**Streptomyces coelicolor MarR-family transcriptional regulator (SCO4122)**

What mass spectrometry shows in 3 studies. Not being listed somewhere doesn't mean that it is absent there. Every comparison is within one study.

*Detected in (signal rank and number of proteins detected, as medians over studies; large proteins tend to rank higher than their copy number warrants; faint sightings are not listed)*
cultured cells [rank 730 of 1900 (2 studies, 260 to 1200)]

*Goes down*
strain 2H1I vs wild type, in Streptomyces coelicolor colonies grown on SFM agar: quantified only in Wild type (n=3)
strain 9H1B vs wild type, in Streptomyces coelicolor colonies grown on SFM agar: 2.7× (n=3)